GTP:AMP phosphotransferase AK3, mitochondrial (Ak3) in Rattus norvegicus

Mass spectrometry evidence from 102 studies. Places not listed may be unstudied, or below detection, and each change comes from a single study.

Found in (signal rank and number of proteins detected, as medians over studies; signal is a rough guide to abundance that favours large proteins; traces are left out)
kidney tubules — rank 200 of 5900 (1 study)
Sertoli cells — rank 190 of 4400 (1 study)
glomerulus — rank 240 of 6200 (1 study)
atrial cardiomyocytes — rank 300 of 4400 (1 study)
R28 cells — rank 370 of 4200 (1 study)
left ventricle — rank 420 of 5400 (1 study)
kidney — rank 370 of 4000 (6 studies, 290 to 460)
left atrium — rank 460 of 5600 (1 study)
right atrium — rank 490 of 5700 (1 study)
right ventricle — rank 370 of 3200 (2 studies, 340 to 390)
bone marrow mesenchymal stromal cells — rank 620 of 7300 (1 study)
heart left ventricle — rank 460 of 3300 (5 studies, 300 to 530)
lung — rank 650 of 5100 (3 studies, 610 to 770)
cardiomyocytes — rank 550 of 3500 (4 studies, 350 to 810)
heart — rank 440 of 2100 (14 studies, middle half 380 to 620)
medial prefrontal cortex — rank 680 of 4500 (1 study)
nucleus accumbens — rank 790 of 5900 (2 studies, 710 to 860)
submandibular gland — rank 700 of 4700 (1 study)
NR8383 cells — rank 800 of 6000 (1 study)
heart ventricle — rank 490 of 2100 (1 study)
spinal cord — rank 800 of 5500 (4 studies, 270 to 1200)
liver — rank 640 of 3300 (13 studies, middle half 610 to 670)
prostate — rank 740 of 3900 (1 study)
colon — rank 530 of 1800 (1 study)
trigeminal ganglion — rank 880 of 4800 (1 study)
INS-1E cells — rank 1100 of 6300 (2 studies, 790 to 1400)
cochlea — rank 620 of 2000 (1 study)
skeletal muscle — rank 730 of 2600 (2 studies, 540 to 920)
muscle — rank 560 of 1400 (1 study)
skin — rank 420 of 780 (1 study)
ovary — rank 750 of 2400 (1 study)
liver microtissues — rank 470 of 880 (1 study)
spleen — rank 860 of 2600 (1 study)
cortical neurons — rank 1000 of 3300 (2 studies, 910 to 1100)
cerebral cortex — rank 1100 of 3900 (1 study)
hippocampus — rank 1200 of 4200 (10 studies, middle half 1000 to 1300)
cultured neuronal cells — rank 1500 of 6300 (1 study)
testis — rank 1100 of 3000 (4 studies, 910 to 1200)
frontal cortex — rank 1500 of 5800 (2 studies, 1200 to 1800)
primitive heart tube — rank 1700 of 7100 (1 study)
cardiac fibroblasts — rank 1100 of 2800 (1 study)
INS-1 832/13 cells — rank 1100 of 3200 (1 study)
neurointermediate lobe of pituitary — rank 1800 of 7400 (2 studies, 1300 to 2300)
medial amygdala — rank 1400 of 4500 (1 study)
spermatocytes — rank 1400 of 4300 (1 study)
cerebellar white matter — rank 1600 of 4900 (1 study)
cerebellum molecular layer — rank 1600 of 5100 (1 study)
lateral septum — rank 1400 of 3800 (1 study)
cardiomyocyte-neuron co-culture — rank 1200 of 2500 (1 study)
oligodendrocyte precursor cells — rank 1400 of 3400 (1 study)
brain — rank 1400 of 3200 (7 studies, 1100 to 1900)
neocortex — rank 1500 of 3300 (1 study)
primary hepatocytes — rank 1300 of 2200 (1 study)
thymus — rank 1800 of 3800 (1 study)
heart primordium — rank 2600 of 7200 (1 study)
spermatids — rank 2000 of 4200 (1 study)
PC12 cells — rank 2200 of 3700 (2 studies, 2000 to 2300)
INS-1 cells — rank 2500 of 5000 (1 study)

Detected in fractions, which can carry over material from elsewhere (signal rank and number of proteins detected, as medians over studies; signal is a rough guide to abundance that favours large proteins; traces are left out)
right ventricle, mitochondria — rank 200 of 2500 (1 study)
INS-1E cells, membranes — rank 570 of 9300 (1 study)
outer renal cortex, depleted of abundant proteins — rank 260 of 1500 (1 study)
juxtamedullary renal cortex, depleted of abundant proteins — rank 260 of 1500 (1 study)
cardiomyocytes, membranes and myofilaments — rank 390 of 1500 (1 study)
frontal cortex, synaptosomes — rank 870 of 6700 (1 study)
hippocampus, synaptoneurosomes — rank 700 of 3800 (1 study)

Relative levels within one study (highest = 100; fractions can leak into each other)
kidney 100, heart 88, liver 59, skeletal muscle 43, down to brain 20
kidney 100, lung 39, skeletal muscle 29, testis 25
kidney 100, liver 61, testis 28, brain 24
fractions of INS-1E cells: membranes 100, whole 37, nucleus 10, cytoplasm 1

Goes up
3 days of differentiation vs undifferentiated myoblasts, in membrane-enriched fraction of rat L6 myoblast cell line differentiated into myotubes: 2.1-fold (n=3)
7-day myotubes vs undifferentiated myoblasts, in membrane-enriched fraction of rat L6 myoblast cell line differentiated into myotubes: 3.7-fold (n=3)
Torin1 vs untreated, Fam134a knockout, in rat RCS chondrosarcoma cells: 1.6-fold (n=4)

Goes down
bile acid diet (1% w/w, 10 days) vs control diet, in colonic epithelial cells isolated from male Wistar Munich rats: 1.4-fold (n=5)
Tbx18 transduction vs GFP transduction, in neonatal rat ventricular myocytes in culture: 1.5-fold (n=5)

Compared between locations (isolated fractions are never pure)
brain vs liver, in Rattus norvegicus: 2.4-fold lower (n=3)
cardiac fibroblasts vs cardiomyocytes, in Rattus norvegicus: 1.7-fold lower (n=3)
defect callus with scaffold vs contralateral bone, diabetic rats, 21 days, in femoral bone tissue of rats: 1.6-fold higher (n=4)
cytoplasm vs total lysate, in Rattus norvegicus INS-1E cells: 50-fold lower (n=3)
membrane fraction vs total lysate, in Rattus norvegicus INS-1E cells: 2.2-fold higher (n=3)
nucleus vs total lysate, in Rattus norvegicus INS-1E cells: 4-fold lower (n=3)
kidney vs lung, in Rattus norvegicus: 3.2-fold higher (n=8, technical repeats)
kidney vs liver, in Rattus norvegicus: 1.5-fold higher (n=3)
liver vs brain, in Rattus norvegicus: 2.8-fold higher (n=8, technical repeats)
lung vs kidney, in Rattus norvegicus: 2.8-fold lower (n=4)
right atrium vs right ventricle, in heart tissue of rats: 1.6-fold lower (n=3)
leg muscle vs kidney, in Rattus norvegicus: 3.2-fold lower (n=4)
testis vs liver, both fresh frozen, in Rattus norvegicus: 1.7-fold lower (n=4)
testis vs kidney, in Rattus norvegicus: 3.8-fold lower (n=4)
testis vs liver, in Rattus norvegicus: 2-fold lower (n=3)